Title: Glycine max SBP, Sucrose-binding protein

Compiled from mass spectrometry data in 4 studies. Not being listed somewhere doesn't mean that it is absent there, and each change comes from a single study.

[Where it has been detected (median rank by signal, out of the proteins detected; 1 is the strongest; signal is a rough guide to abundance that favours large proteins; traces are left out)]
tofu [rank 11 of 1300 (1 study)]
miso (microbial community with Glycine max) [rank 18 of 1200 (1 study)]
tempeh (microbial community with Glycine max) [rank 25 of 1100 (1 study)]
soy milk [rank 24 of 160 (1 study)]
seed [rank 430 of 3500 (1 study)]
alternative protein food [rank 550 of 4300 (1 study)]